GLYMA_17G083700 (phenylalanine--tRNA ligase) in Glycine max [I1MTB5]

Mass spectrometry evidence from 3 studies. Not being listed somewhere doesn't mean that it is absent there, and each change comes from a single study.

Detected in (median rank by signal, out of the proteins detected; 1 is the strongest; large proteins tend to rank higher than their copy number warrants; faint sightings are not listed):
  seed: #930 of 3500 (1 study)
  alternative protein food: #1500 of 4300 (1 study)
  leaf: #3900 of 7200 (1 study)